Title: Babesia divergens infection and GC-MS metabolites in human red blood cell pellets

Babesia divergens is an apicomplexan parasite that develops inside human red blood cells. Erythrocyte cultures at about 40% parasitemia were compared with uninfected erythrocytes kept in the same medium. Washed cell pellets were analysed by gas chromatography–mass spectrometry.

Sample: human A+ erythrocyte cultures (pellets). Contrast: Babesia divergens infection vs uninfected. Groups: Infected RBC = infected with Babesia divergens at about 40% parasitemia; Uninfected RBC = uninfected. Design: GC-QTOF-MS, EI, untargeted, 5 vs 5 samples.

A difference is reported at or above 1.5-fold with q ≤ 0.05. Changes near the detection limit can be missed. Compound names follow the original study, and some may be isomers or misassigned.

Of 48 compounds tested, 1 was higher and 6 lower in “Infected RBC” than in “Uninfected RBC”.

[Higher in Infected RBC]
- Linoleic acid  1.7×, 5/5 agree

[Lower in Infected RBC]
- Sorbitol  7.2×, 5/5 agree
- Threonic acid  6×, 5/5 agree
- Erythronic acid  3.6×, 5/5 agree
- Gluconic acid or Galactonic acid  2×, 5/5 agree
- Hexose  1.7×, 5/5 agree
- Glycerol  1.6×, 5/5 agree

Sorbitol, threonic acid and erythronic acid fall most sharply in infected cultures, along with hexose and glycerol. This points to altered sugar and polyol handling and to the use of sugar-derived acids, such as those formed from ascorbate breakdown. The pellets mix infected and uninfected cells, so changes confined to infected cells will appear diluted.